iec3 (INO80 complex subunit 3), Schizosaccharomyces pombe

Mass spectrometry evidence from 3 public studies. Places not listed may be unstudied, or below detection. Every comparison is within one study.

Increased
- phosphate-free medium for 24 h vs before starvation [Schizosaccharomyces pombe whole-cell lysates]: 1.5x

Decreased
- phosphate starvation for 12 h vs phosphate-replete medium [culture medium of Schizosaccharomyces pombe cells grown in defined synthetic medium for 12 h]: 2.4x (n=3)

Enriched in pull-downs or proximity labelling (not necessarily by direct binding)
- Ino80-3HA pull-down vs untagged control [anti-HA pull-downs from fission yeast cells]: quantified only in Ino80-HA bait (n=3)